Macaca fascicularis Calcium-transporting ATPase (ATP2A2) [A0A2K5URT3]

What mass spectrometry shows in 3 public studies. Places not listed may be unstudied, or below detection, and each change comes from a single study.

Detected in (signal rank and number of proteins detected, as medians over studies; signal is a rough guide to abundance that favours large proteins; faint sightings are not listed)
cerebral cortex	no. 140 of 5300 (1 study)
spinal cord	no. 440 of 5200 (1 study)
liver	no. 1400 of 4300 (1 study)

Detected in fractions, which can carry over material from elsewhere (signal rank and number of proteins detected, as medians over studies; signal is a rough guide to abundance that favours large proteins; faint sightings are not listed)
cerebral cortex, synaptosomes	no. 510 of 7900 (1 study)